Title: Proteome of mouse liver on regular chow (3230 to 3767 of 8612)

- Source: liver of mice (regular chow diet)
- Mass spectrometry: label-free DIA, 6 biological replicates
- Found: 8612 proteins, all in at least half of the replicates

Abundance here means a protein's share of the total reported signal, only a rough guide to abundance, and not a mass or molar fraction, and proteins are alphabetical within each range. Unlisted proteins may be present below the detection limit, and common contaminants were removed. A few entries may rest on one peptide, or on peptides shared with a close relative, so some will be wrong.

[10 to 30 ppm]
- Aaas (Aladin)
- Aamdc (Mth938 domain-containing protein)
- Abca8b (ABC-type organic anion transporter ABCA8B)
- Abcb6 (ATP-binding cassette sub-family B member 6)
- Ablim3 (Actin-binding LIM protein 3)
- Acot11 (Acyl-coenzyme A thioesterase 11)
- Acp2 (Lysosomal acid phosphatase)
- Actbl2 (Beta-actin-like protein 2)
- Actr10 (Actin-related protein 10)
- Afg2a (ATPase family gene 2 protein homolog A)
- Ago1 (Protein argonaute-1)
- Agrn (Agrin)
- AI182371 (Expressed sequence AI182371)
- Alg10b (Dol-P-Glc:Glc(2)Man(9)GlcNAc(2)-PP-Dol alpha-1,2-glucosyltransferase)
- Alg12 (Dol-P-Man:Man(7)GlcNAc(2)-PP-Dol alpha-1,6-mannosyltransferase)
- Alkbh5 (RNA demethylase ALKBH5)
- Amy1 (Alpha-amylase 1)
- Apoa2 (Apolipoprotein A-II)
- Apoc3 (Apolipoprotein C-III)
- Arf2 (ADP-ribosylation factor 2)
- Arfgap1 (ADP-ribosylation factor GTPase-activating protein 1)
- Arglu1 (Arginine and glutamate-rich protein 1)
- Arih2 (E3 ubiquitin-protein ligase ARIH2)
- Armc10 (Armadillo repeat-containing protein 10)
- Armc6 (Armadillo repeat-containing protein 6)
- Armt1 (Damage-control phosphatase ARMT1)
- Arvcf (Splicing regulator ARVCF)
- Aspa (Aspartoacylase)
- Atg16l1 (Autophagy-related protein 16-1)
- Atg5 (Autophagy protein 5)
- Atp2b1 (Plasma membrane calcium-transporting ATPase 1)
- Atp5mj (ATP synthase F(0) complex subunit j, mitochondrial)
- Bag1 (BAG family molecular chaperone regulator 1)
- Bak1 (Bcl-2 homologous antagonist/killer)
- Bcar1 (Breast cancer anti-estrogen resistance protein 1)
- Bid (BH3-interacting domain death agonist)
- Bloc1s1 (Biogenesis of lysosome-related organelles complex 1 subunit 1)
- Bloc1s3 (Biogenesis of lysosome-related organelles complex 1 subunit 3)
- Bnip3l (BCL2/adenovirus E1B 19 kDa protein-interacting protein 3-like)
- Bola3 (BolA-like protein 3)
- Borcs5 (BLOC-1-related complex subunit 5)
- Brcc3 (Lys-63-specific deubiquitinase BRCC36)
- C1qb (Complement C1q subcomponent subunit B)
- C2 (Complement C2)
- C7 (Complement component C7)
- Cadm1 (Cell adhesion molecule 1)
- Camk2d (Calcium/calmodulin-dependent protein kinase type II subunit delta)
- Ccar2 (Cell cycle and apoptosis regulator protein 2)
- Ccdc43 (Coiled-coil domain-containing protein 43)
- Cd163 (Scavenger receptor cysteine-rich type 1 protein M130)
- Cdipt (CDP-diacylglycerol--inositol 3-phosphatidyltransferase)
- Cdk11b (Cyclin-dependent kinase 11B)
- Cdkal1 (Threonylcarbamoyladenosine tRNA methylthiotransferase)
- Cdkn2aip (CDKN2A-interacting protein)
- Ceacam2 (Cell adhesion molecule CEACAM2)
- Cfd (Complement factor D)
- Cgnl1 (Cingulin-like protein 1)
- Chid1 (Chitinase domain-containing protein 1)
- Ciao2a (Cytosolic iron-sulfur assembly component 2A)
- Clcc1 (Chloride channel CLIC-like protein 1)
- Clec4g (C-type lectin domain family 4 member G)
- Clns1a (Methylosome subunit pICln)
- Clptm1l (Lipid scramblase CLPTM1L)
- Cmtr1 (Cap-specific mRNA (nucleoside-2'-O-)-methyltransferase 1)
- Cnot9 (CCR4-NOT transcription complex subunit 9)
- Coa6 (Cytochrome c oxidase assembly factor 6 homolog)
- Cog5 (Conserved oligomeric Golgi complex subunit 5)
- Cog6 (Conserved oligomeric Golgi complex subunit 6)
- Cog7 (Conserved oligomeric Golgi complex subunit 7)
- Commd4 (COMM domain-containing protein 4)
- Commd9 (COMM domain-containing protein 9)
- Copz2 (Coatomer subunit zeta-2)
- Cox7a2l (Cytochrome c oxidase subunit 7A2-like, mitochondrial)
- Cpped1 (Serine/threonine-protein phosphatase CPPED1)
- Cpsf1 (Cleavage and polyadenylation specificity factor subunit 1)
- Cpsf3 (Cleavage and polyadenylation specificity factor subunit 3)
- Cpsf7 (Cleavage and polyadenylation specificity factor subunit 7)
- Cstf3 (Cleavage stimulation factor subunit 3)
- Ctif (CBP80/20-dependent translation initiation factor)
- Ctso (Cathepsin O)
- Cyba (Cytochrome b-245 light chain)
- Cyth1 (Cytohesin-1)
- Dctn1 (Dynactin subunit 1)
- Dctn3 (Dynactin subunit 3)
- Dctn4 (Dynactin subunit 4)
- Ddah2 (Putative hydrolase DDAH2)
- Ddx18 (ATP-dependent RNA helicase DDX18)
- Dhx30 (ATP-dependent RNA helicase DHX30)
- Dhx36 (ATP-dependent DNA/RNA helicase DHX36)
- Dio1 (Type I iodothyronine deiodinase)
- Dmd (Dystrophin)
- Dnah6 (Dynein, axonemal, heavy chain 6)
- Dnajc13 (DnaJ heat shock protein family (Hsp40) member C13)
- Dock4 (Dedicator of cytokinesis protein 4)
- Dpm3 (Dolichol-phosphate mannosyltransferase subunit 3)
- Dpp9 (Dipeptidyl peptidase 9)
- Dtnb (Dystrobrevin beta)
- Ears2 (Nondiscriminating glutamyl-tRNA synthetase EARS2, mitochondrial)
- Edc4 (Enhancer of mRNA-decapping protein 4)
- Efr3a (Protein EFR3 homolog A)
- Ei24 (Etoposide-induced protein 2.4)
- Eif4g3 (Eukaryotic translation initiation factor 4 gamma 3)
- Elmo3 (Engulfment and cell motility protein 3)
- Elmod2 (ELMO domain-containing protein 2)
- Emc4 (ER membrane protein complex subunit 4)
- Enpp1 (Ectonucleotide pyrophosphatase/phosphodiesterase family member 1)
- Entpd8 (Ectonucleoside triphosphate diphosphohydrolase 8)
- Epb42 (Protein 4.2)
- Erlec1 (Endoplasmic reticulum lectin 1)
- Exoc2 (Exocyst complex component 2)
- Exoc4 (Exocyst complex component 4)
- Exosc2 (Exosome complex component RRP4)
- Exosc6 (Exosome complex component MTR3)
- Fam114a2 (Protein FAM114A2)
- Fam98b (Protein FAM98B)
- Fars2 (Phenylalanine--tRNA ligase, mitochondrial)
- Fbln5 (Fibulin-5)
- Fbxo4 (F-box only protein 4)
- Fcho2 (F-BAR domain only protein 2)
- Fcsk (L-fucose kinase)
- Fdx2 (Ferredoxin-2, mitochondrial)
- Fgf1 (Fibroblast growth factor 1)
- Fkbp9 (Peptidyl-prolyl cis-trans isomerase FKBP9)
- Fmr1 (Fragile X messenger ribonucleoprotein 1)
- Fnta (Protein farnesyltransferase/geranylgeranyltransferase type-1 subunit alpha)
- Fscn1 (Fascin)
- Fth1 (Ferritin heavy chain)
- Fundc2 (FUN14 domain-containing protein 2)
- Fuom (Fucose mutarotase)
- Galk2 (N-acetylgalactosamine kinase)
- Gatm (Glycine amidinotransferase, mitochondrial)
- Gbp7 (Guanylate-binding protein 7)
- Ghr (Growth hormone receptor)
- Glmp (Glycosylated lysosomal membrane protein)
- Gnai3 (Guanine nucleotide-binding protein G(i) subunit alpha-3)
- Gnl1 (Guanine nucleotide-binding protein-like 1)
- Golga2 (Golgin subfamily A member 2)
- Golga7 (Golgin subfamily A member 7)
- Gosr1 (Golgi SNAP receptor complex member 1)
- Gosr2 (Golgi SNAP receptor complex member 2)
- Gpc4 (Glypican-4)
- Gripap1 (GRIP1-associated protein 1)
- Grn (Progranulin)
- Gvin1 (Interferon-induced very large GTPase 1)
- Hccs (Holocytochrome c-type synthase)
- Heatr3 (HEAT repeat-containing protein 3)
- Hfe (Hereditary hemochromatosis protein homolog)
- Hk1 (Hexokinase-1)
- Hnf4a (Hepatocyte nuclear factor 4-alpha)
- Hook3 (Protein Hook homolog 3)
- Hpcal1 (Hippocalcin-like protein 1)
- Htt (Huntingtin)
- Hypk (Huntingtin-interacting protein K)
- Ifi30 (Gamma-interferon-inducible lysosomal thiol reductase)
- Igfbp4 (Insulin-like growth factor-binding protein 4)
- Ighg2b (Immunoglobulin heavy constant gamma 2B)
- Igkv8-30 (Immunoglobulin kappa chain variable 8-30)
- Ik (Protein Red)
- Inpp5f (Phosphatidylinositide phosphatase SAC2)
- Insr (Insulin receptor)
- Itih3 (Inter-alpha-trypsin inhibitor heavy chain H3)
- Itprid2 (Protein ITPRID2)
- Kank1 (KN motif and ankyrin repeat domains 1)
- Kdsr (3-ketodihydrosphingosine reductase)
- Keap1 (Kelch-like ECH-associated protein 1)
- Kif13a (Kinesin-like protein KIF13A)
- Kif1b (Kinesin-like protein KIF1B)
- Kif21a (Kinesin-like protein KIF21A)
- Kng2 (HMW kininogen-II)
- Kti12 (Protein KTI12 homolog)
- Lancl2 (LanC-like protein 2)
- Ldlrap1 (Low density lipoprotein receptor adapter protein 1)
- Lgalsl (Galectin-related protein)
- Lipe (Hormone-sensitive lipase)
- Llgl2 (LLGL scribble cell polarity complex component 2)
- Lman2l (VIP36-like protein)
- Lpin2 (Phosphatidate phosphatase LPIN2)
- Lrrfip2 (Leucine-rich repeat flightless-interacting protein 2)
- Ltn1 (E3 ubiquitin-protein ligase listerin)
- Lypla2 (Acyl-protein thioesterase 2)
- Lyve1 (Lymphatic vessel endothelial hyaluronic acid receptor 1)
- Map4k5 (Mitogen-activated protein kinase kinase kinase kinase 5)
- Map7d1 (MAP7 domain-containing protein 1)
- Mapkapk2 (MAP kinase-activated protein kinase 2)
- Mapre3 (Microtubule-associated protein RP/EB family member 3)
- Masp2 (Mannan-binding lectin serine protease 2)
- Mcrip1 (Mapk-regulated corepressor-interacting protein 1)
- Mfap4 (Microfibril-associated glycoprotein 4)
- Mgme1 (Mitochondrial genome maintenance exonuclease 1)
- Mgst3 (Glutathione S-transferase 3, mitochondrial)
- Minpp1 (Multiple inositol polyphosphate phosphatase 1)
- Mrps18a (Large ribosomal subunit protein mL66)
- Mtrex (Exosome RNA helicase MTR4)
- Mul1 (Mitochondrial ubiquitin ligase activator of NFKB 1)
- Mvb12a (Multivesicular body subunit 12A)
- Myh11 (Myosin-11)
- Myh14 (Myosin-14)
- Naa16 (N-alpha-acetyltransferase 16, NatA auxiliary subunit)
- Naa25 (N-alpha-acetyltransferase 25, NatB auxiliary subunit)
- Naalad2 (N-acetylated-alpha-linked acidic dipeptidase 2)
- Nagk (N-acetyl-D-glucosamine kinase)
- Nanp (N-acylneuraminate-9-phosphatase)
- Nat8f5 (Probable N-acetyltransferase family 8 member 5)
- Ncbp1 (Nuclear cap-binding protein subunit 1)
- Ncoa5 (Nuclear receptor coactivator 5)
- Ndufaf6 (NADH dehydrogenase (ubiquinone) complex I, assembly factor 6)
- Ndufb1 (NADH dehydrogenase [ubiquinone] 1 beta subcomplex subunit 1)
- Nek9 (Serine/threonine-protein kinase Nek9)
- Nelfcd (Negative elongation factor D)
- Nid1 (Nidogen-1)
- Nisch (Nischarin)
- Nmnat3 (Nicotinamide/nicotinic acid mononucleotide adenylyltransferase 3)
- Npl (N-acetylneuraminate lyase)
- Nubpl (Iron-sulfur cluster transfer protein NUBPL)
- Nudt3 (Diphosphoinositol polyphosphate phosphohydrolase 1)
- Nup155 (Nuclear pore complex protein Nup155)
- Nup205 (Nucleoporin 205)
- Nup210 (Nuclear pore membrane glycoprotein 210)
- Nup54 (Nuclear pore complex protein Nup54)
- Oard1 (ADP-ribose glycohydrolase OARD1)
- Oasl1 (2'-5'-oligoadenylate synthase-like protein 1)
- Ocln (Occludin)
- Oxr1 (Oxidation resistance protein 1)
- Paf1 (RNA polymerase II-associated factor 1 homolog)
- Pak1ip1 (p21-activated protein kinase-interacting protein 1)
- Parp12 (Protein mono-ADP-ribosyltransferase PARP12)
- Pbdc1 (Protein PBDC1)
- Pck2 (Phosphoenolpyruvate carboxykinase [GTP], mitochondrial)
- Pex12 (Peroxisome assembly protein 12)
- Pex13 (Peroxisomal membrane protein PEX13)
- Pex26 (Peroxisome assembly protein 26)
- Pf4 (Platelet factor 4)
- Pfdn4 (Prefoldin subunit 4)
- Pggt1b (Geranylgeranyl transferase type-1 subunit beta)
- Phka2 (Phosphorylase b kinase regulatory subunit alpha, liver isoform)
- Pigt (GPI-anchor transamidase component PIGT)
- Pip4k2c (Phosphatidylinositol 5-phosphate 4-kinase type-2 gamma)
- Pisd (Phosphatidylserine decarboxylase proenzyme, mitochondrial)
- Plcb3 (1-phosphatidylinositol 4,5-bisphosphate phosphodiesterase beta-3)
- Plekha7 (Pleckstrin homology domain-containing family A member 7)
- Plrg1 (Pleiotropic regulator 1)
- Plvap (Plasmalemma vesicle-associated protein)
- Pnkp (Bifunctional polynucleotide phosphatase/kinase)
- Pnpla7 (Patatin-like phospholipase domain-containing protein 7)
- Polr2a (DNA-directed RNA polymerase II subunit RPB1)
- Polr2b (DNA-directed RNA polymerase II subunit RPB2)
- Polr2e (DNA-directed RNA polymerases I, II, and III subunit RPABC1)
- Ppm1g (Protein phosphatase 1G)
- Ppm1k (Protein phosphatase Mn(2+)-dependent 1K)
- Ppp1cc (Serine/threonine-protein phosphatase PP1-gamma catalytic subunit)
- Ppp1r12a (Protein phosphatase 1 regulatory subunit 12A)
- Ppp1r3b (Protein phosphatase 1 regulatory subunit 3B)
- Ppp2r5e (Serine/threonine-protein phosphatase 2A 56 kDa regulatory subunit epsilon isoform)
- Ppp4r3a (Serine/threonine-protein phosphatase 4 regulatory subunit 3A)
- Ppp6r1 (Serine/threonine-protein phosphatase 6 regulatory subunit 1)
- Prorsd1 (Prolyl-tRNA synthetase associated domain-containing protein 1)
- Prpf3 (U4/U6 small nuclear ribonucleoprotein Prp3)
- Prune1 (Exopolyphosphatase PRUNE1)
- Psen2 (Presenilin-2)
- Psmd10 (26S proteasome non-ATPase regulatory subunit 10)
- Psmg2 (Proteasome assembly chaperone 2)
- Ptcd2 (Pentatricopeptide repeat-containing protein 2, mitochondrial)
- Ptpn23 (Tyrosine-protein phosphatase non-receptor type 23)
- Pts (6-pyruvoyl tetrahydrobiopterin synthase)
- Pum1 (Pumilio homolog 1)
- Pxmp4 (Peroxisomal membrane protein 4)
- Pxn (Paxillin)
- Qrsl1 (Glutamyl-tRNA(Gln) amidotransferase subunit A, mitochondrial)
- Rab24 (Ras-related protein Rab-24)
- Rab43 (Ras-related protein Rab-43)
- Rab4b (Ras-related protein Rab-4B)
- Rapgef4 (Rap guanine nucleotide exchange factor 4)
- Rasa1 (RAS p21 protein activator 1)
- Rbm17 (Splicing factor 45)
- Rdh10 (Retinol dehydrogenase 10)
- Rela (Transcription factor p65)
- Retreg3 (Reticulophagy regulator 3)
- Rhbg (Ammonium transporter Rh type B)
- Rhoc (Rho-related GTP-binding protein RhoC)
- Rhog (Rho-related GTP-binding protein RhoG)
- Riok3 (Serine/threonine-protein kinase RIO3)
- Rnf14 (E3 ubiquitin-protein ligase RNF14)
- Rpa2 (Replication protein A 32 kDa subunit)
- Rpa3 (Replication protein A 14 kDa subunit)
- Rprd1b (Regulation of nuclear pre-mRNA domain-containing protein 1B)
- S100a9 (Protein S100-A9)
- Sart1 (U4/U6.U5 tri-snRNP-associated protein 1)
- Sbf1 (Myotubularin-related protein 5)
- Scamp1 (Secretory carrier-associated membrane protein 1)
- Seh1l (Nucleoporin SEH1)
- Selenot (Thioredoxin reductase-like selenoprotein T)
- Septin8 (Septin-8)
- Serpinb1a (Leukocyte elastase inhibitor A)
- Serpinf1 (Pigment epithelium-derived factor)
- Sh3gl1 (Endophilin-A2)
- Sh3glb2 (Endophilin-B2)
- Shc1 (SHC-transforming protein 1)
- Skic2 (Superkiller complex protein 2)
- Slc12a7 (Solute carrier family 12 member 7)
- Slc1a2 (Excitatory amino acid transporter 2)
- Slc30a1 (Proton-coupled zinc antiporter SLC30A1)
- Slc3a2 (Amino acid transporter heavy chain SLC3A2)
- Slk (STE20-like serine/threonine-protein kinase)
- Snapin (SNARE-associated protein Snapin)
- Snta1 (Alpha-1-syntrophin)
- Snx7 (Sorting nexin-7)
- Sp100 (Nuclear autoantigen Sp-100)
- Sp3 (Transcription factor Sp3)
- Src (Proto-oncogene tyrosine-protein kinase Src)
- Srrm2 (Serine/arginine repetitive matrix protein 2)
- St3gal5 (Lactosylceramide alpha-2,3-sialyltransferase)
- Stag2 (Cohesin subunit SA-2)
- Stambp (STAM-binding protein)
- Stard4 (StAR-related lipid transfer protein 4)
- Strn (Striatin)
- Stub1 (E3 ubiquitin-protein ligase CHIP)
- Stx12 (Syntaxin-12)
- Stx17 (Syntaxin-17)
- Stx18 (Syntaxin-18)
- Sult1c2 (Sulfotransferase 1C2)
- Supt4h1a/Supt4h1b (Transcription elongation factor SPT4-A)
- Svil (Supervillin)
- Swap70 (Switch-associated protein 70)
- Tars3 (Threonine--tRNA ligase 2, cytoplasmic)
- Tatdn1 (Deoxyribonuclease TATDN1)
- Tbc1d17 (TBC1 domain family member 17)
- Tbc1d9b (TBC1 domain family member 9B)
- Tbce (Tubulin-specific chaperone E)
- Tfb1m (Dimethyladenosine transferase 1, mitochondrial)
- Thoc1 (THO complex subunit 1)
- Timm29 (Mitochondrial import inner membrane translocase subunit Tim29)
- Tjp3 (Tight junction protein ZO-3)
- Tmem106b (Transmembrane protein 106B)
- Tmem219 (Insulin-like growth factor-binding protein 3 receptor)
- Tmem230 (Transmembrane protein 230)
- Tmem43 (Transmembrane protein 43)
- Tmtc3 (Protein O-mannosyl-transferase TMTC3)
- Tnpo2 (Transportin-2)
- Tnxb (Tenascin XB)
- Tom1l2 (TOM1-like protein 2)
- Tomm34 (Mitochondrial import receptor subunit TOM34)
- Trappc11 (Trafficking protein particle complex subunit 11)
- Trappc12 (Trafficking protein particle complex subunit 12)
- Trappc2l (Trafficking protein particle complex subunit 2-like protein)
- Trappc4 (Trafficking protein particle complex subunit 4)
- Trip6 (Thyroid receptor-interacting protein 6)
- Trmt2a (tRNA (uracil-5-)-methyltransferase homolog A)
- Tspan31 (Tetraspanin-31)
- Tsr2 (Pre-rRNA-processing protein TSR2 homolog)
- Tstd1 (Thiosulfate sulfurtransferase (rhodanese)-like domain containing 1)
- Tut7 (Terminal uridylyltransferase 7)
- Txlna (Alpha-taxilin)
- Txnl4a (Thioredoxin-like protein 4A)
- Ubap1 (Ubiquitin-associated protein 1)
- Ube2a (Ubiquitin-conjugating enzyme E2 A)
- Ube2h (Ubiquitin-conjugating enzyme E2 H)
- Ube3c (Ubiquitin-protein ligase E3C)
- Upf2 (Regulator of nonsense transcripts 2)
- Upf3b (UPF3 regulator of nonsense transcripts homolog B (yeast))
- Use1 (Vesicle transport protein USE1)
- Usp19 (Ubiquitin carboxyl-terminal hydrolase 19)
- Vps11 (Vacuolar protein sorting-associated protein 11 homolog)
- Vps13a (Intermembrane lipid transfer protein VPS13A)
- Vps16 (Vacuolar protein sorting-associated protein 16 homolog)
- Vps4a (Vacuolar protein sorting-associated protein 4A)
- Vps51 (Vacuolar protein sorting-associated protein 51 homolog)
- Vrk1 (Serine/threonine-protein kinase VRK1)
- Vsig4 (V-set and immunoglobulin domain containing 4)
- Washc5 (WASH complex subunit 5)
- Wdr11 (WD repeat-containing protein 11)
- Wdr13 (WD repeat-containing protein 13)
- Wdr45 (WD repeat domain phosphoinositide-interacting protein 4)
- Wdr7 (WD repeat-containing protein 7)
- Wdtc1 (WD and tetratricopeptide repeats protein 1)
- Wrnip1 (ATPase WRNIP1)
- Yes1 (Tyrosine-protein kinase Yes)
- Zc3h11a (Zinc finger CCCH domain-containing protein 11A)
- Zcchc8 (Zinc finger CCHC domain-containing protein 8)
- Zdhhc6 (Palmitoyltransferase ZDHHC6)
- Zfand1 (AN1-type zinc finger protein 1)
- Znf330 (Zinc finger protein 330)
- Znf598 (E3 ubiquitin-protein ligase ZNF598)

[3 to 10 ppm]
- Aasdhppt (L-aminoadipate-semialdehyde dehydrogenase-phosphopantetheinyl transferase)
- Abhd5 (1-acylglycerol-3-phosphate O-acyltransferase ABHD5)
- Acot2 (Acyl-coenzyme A thioesterase 2, mitochondrial)
- Agfg1 (Arf-GAP domain and FG repeat-containing protein 1)
- Agmo (Alkylglycerol monooxygenase)
- Ankzf1 (tRNA endonuclease ANKZF1)
- Antkmt (Adenine nucleotide translocase lysine N-methyltransferase)
- Aqr (RNA helicase aquarius)
- Arhgap17 (Rho GTPase-activating protein 17)
- Arhgap35 (Rho GTPase-activating protein 35)
- Ascc1 (Activating signal cointegrator 1 complex subunit 1)
- Ate1 (Arginyl-tRNA--protein transferase 1)
- Atpaf1 (ATP synthase mitochondrial F1 complex assembly factor 1)
- Baiap2l1 (BAR/IMD domain-containing adapter protein 2-like 1)
- Bloc1s2 (Biogenesis of lysosome-related organelles complex 1 subunit 2)
- C1rl (Complement C1r subcomponent-like protein)
- C1s1 (Complement C1s-1 subcomponent)
- C2cd2l (Phospholipid transfer protein C2CD2L)
- Camk1 (Calcium/calmodulin-dependent protein kinase type 1)
- Cebpa (CCAAT/enhancer-binding protein alpha)
- Chmp2a (Charged multivesicular body protein 2a)
- Ciao1 (Probable cytosolic iron-sulfur protein assembly protein CIAO1)
- Clasp1 (CLIP-associating protein 1)
- Cog1 (Conserved oligomeric Golgi complex subunit 1)
- Cog4 (Conserved oligomeric Golgi complex subunit 4)
- Commd8 (COMM domain-containing protein 8)
- Cops8 (COP9 signalosome complex subunit 8)
- Cpsf2 (Cleavage and polyadenylation specificity factor subunit 2)
- Csnk1d (Casein kinase I isoform delta)
- Cwf19l1 (CWF19-like protein 1)
- Cyb5d2 (Neuferricin)
- Cyb5r1 (NADH-cytochrome b5 reductase 1)
- Ddx27 (Probable ATP-dependent RNA helicase DDX27)
- Dgat2 (Diacylglycerol O-acyltransferase 2)
- Dmac2l (ATP synthase subunit s, mitochondrial)
- Dnajb2 (DnaJ homolog subfamily B member 2)
- Dnajc30 (DnaJ homolog subfamily C member 30, mitochondrial)
- Dnlz (DNL-type zinc finger protein)
- Elp2 (Elongator complex protein 2)
- Exoc5 (Exocyst complex component 5)
- Exosc4 (Exosome complex component RRP41)
- Fadd (FAS-associated death domain protein)
- Fbln1 (Fibulin-1)
- Fbn1 (Fibrillin-1)
- Foxred1 (FAD-dependent oxidoreductase domain-containing protein 1)
- Fuca1 (Tissue alpha-L-fucosidase)
- Fyco1 (FYVE and coiled-coil domain-containing protein 1)
- Ganc (Neutral alpha-glucosidase C)
- Gdap2 (Ganglioside-induced differentiation-associated protein 2)
- Gnaq (Guanine nucleotide-binding protein G(q) subunit alpha)
- Gpaa1 (GPI-anchor transamidase component GPAA1)
- Gpat4 (Glycerol-3-phosphate acyltransferase 4)
- Gtpbp1 (GTP-binding protein 1)
- Gtpbp4 (GTP-binding protein 4)
- Guf1 (Translation factor Guf1, mitochondrial)
- Hdac6 (Protein deacetylase HDAC6)
- Heatr1 (HEAT repeat-containing protein 1)
- Hook2 (Protein Hook homolog 2)
- Ighv1-42 (Immunoglobulin heavy variable V1-42)
- Ikbkg (NF-kappa-B essential modulator)
- Isoc2b (Isochorismatase domain-containing protein 2B)
- Isy1 (Pre-mRNA-splicing factor ISY1 homolog)
- Kiaa1671 (Uncharacterized protein KIAA1671)
- Klc1 (Kinesin light chain 1)
- Kpna1 (Importin subunit alpha-5)
- Lamb2 (Laminin subunit beta-2)
- Lamtor5 (Ragulator complex protein LAMTOR5)
- Lnpep (Leucyl-cystinyl aminopeptidase)
- Lxn (Latexin)
- Mbd2 (Methyl-CpG-binding domain protein 2)
- Mgat1 (Alpha-1,3-mannosyl-glycoprotein 2-beta-N-acetylglucosaminyltransferase)
- Mgat2 (Alpha-1,6-mannosyl-glycoprotein 2-beta-N-acetylglucosaminyltransferase)
- Micos13 (MICOS complex subunit MIC13)
- Mif4gd (MIF4G domain-containing protein)
- Mmgt1 (ER membrane protein complex subunit 5)
- Mpdz (Multiple PDZ domain protein)
- Mtmr10 (Myotubularin-related protein 10)
- Mtres1 (Mitochondrial transcription rescue factor 1)
- Naaladl2 (N-acetylated alpha-linked acidic dipeptidase-like 2)
- Ndrg1 (Protein NDRG1)
- Ndufa3 (NADH dehydrogenase [ubiquinone] 1 alpha subcomplex subunit 3)
- Ndufs5 (NADH dehydrogenase [ubiquinone] iron-sulfur protein 5)
- Nrbp2 (Nuclear receptor-binding protein 2)
- Nubp2 (Cytosolic Fe-S cluster assembly factor NUBP2)
- Nup153 (Nuclear pore complex protein Nup153)
- Nup160 (Nuclear pore complex protein Nup160)
- Nup214 (Nuclear pore complex protein Nup214)
- Nup50 (Nuclear pore complex protein Nup50)
- Optn (Optineurin)
- Otud6b (Deubiquitinase OTUD6B)
- Oxnad1 (Oxidoreductase NAD-binding domain-containing protein 1)
- Parp14 (Protein mono-ADP-ribosyltransferase PARP14)
- Pfdn6 (Prefoldin subunit 6)
- Pi4k2a (Phosphatidylinositol 4-kinase type 2-alpha)
- Pnkd (Probable thioesterase PNKD)
- Polr2h (DNA-directed RNA polymerases I, II, and III subunit RPABC3)
- Ppbp (Chemokine subfamily B Cys-X-Cys)
- Ppef2 (Serine/threonine-protein phosphatase with EF-hands 2)
- Proc (Vitamin K-dependent protein C)
- Prpf39 (Pre-mRNA-processing factor 39)
- Psph (Phosphoserine phosphatase)
- Ptprf (Receptor-type tyrosine-protein phosphatase F)
- Pyurf (Protein preY, mitochondrial)
- Rala (Ras-related protein Ral-A)
- Rap2a (Ras-related protein Rap-2a)
- Rapgef5 (Rap guanine nucleotide exchange factor 5)
- Rarres2 (Retinoic acid receptor responder protein 2)
- Rbks (Ribokinase)
- Rbm12 (RNA-binding protein 12)
- Rbm22 (Pre-mRNA-splicing factor RBM22)
- Rcn3 (Reticulocalbin-3)
- Relch (RAB11-binding protein RELCH)
- Rnf214 (RING finger protein 214)
- Sdf4 (45 kDa calcium-binding protein)
- Sdhd (Succinate dehydrogenase [ubiquinone] cytochrome b small subunit, mitochondrial)
- Selenos (Selenoprotein S)
- Serhl (Serine hydrolase-like protein)
- Sh3glb1 (Endophilin-B1)
- Sidt2 (SID1 transmembrane family member 2)
- Slc11a2 (Natural resistance-associated macrophage protein 2)
- Smarcb1 (SWI/SNF-related matrix-associated actin-dependent regulator of chromatin subfamily B member 1)
- Smim26 (Gene model 561, (NCBI))
- Smyd5 (Protein-lysine N-trimethyltransferase SMYD5)
- Snx12 (Sorting nexin-12)
- Sumf2 (Inactive C-alpha-formylglycine-generating enzyme 2)
- Syne1 (Nesprin-1)
- Taf15 (TAF15 RNA polymerase II, TATA box binding protein (TBP)-associated factor)
- Tbc1d13 (TBC1 domain family member 13)
- Tbc1d22a (TBC1 domain family member 22A)
- Tgtp2/Tgtp1 (T-cell-specific guanine nucleotide triphosphate-binding protein 2)
- Thoc6 (THO complex subunit 6 homolog)
- Thumpd3 (tRNA (guanine(6)-N(2))-methyltransferase THUMP3)
- Tmem186 (Transmembrane protein 186)
- Tmem259 (Membralin)
- Tmem38b (Trimeric intracellular cation channel type B)
- Tmprss6 (Transmembrane protease serine 6)
- Tnc (Tenascin)
- Tpcn1 (Two pore calcium channel protein 1)
- Trmu (Mitochondrial tRNA-specific 2-thiouridylase 1)
- Ttyh2 (Protein tweety homolog 2)
- Uba6 (Ubiquitin-like modifier-activating enzyme 6)
- Ube2v1 (Ubiquitin-conjugating enzyme E2 variant 1)
- Ubl4a (Ubiquitin-like protein 4A)
- Ubtf (Nucleolar transcription factor 1)
- Uqcc1 (Ubiquinol-cytochrome c reductase complex assembly factor 1)
- Vars2 (Valine--tRNA ligase, mitochondrial)
- Vasp (Vasodilator-stimulated phosphoprotein)
- Washc4 (WASH complex subunit 4)
- Wbp11 (WW domain-binding protein 11)
- Wdr26 (WD repeat-containing protein 26)
- Wdr45b (WD repeat domain phosphoinositide-interacting protein 3)
- Wdr5 (WD repeat-containing protein 5)
- Yipf6 (Protein YIPF6)
- Zfand6 (AN1-type zinc finger protein 6)
- Zfr (Zinc finger RNA-binding protein)
- Znf326 (DBIRD complex subunit ZNF326)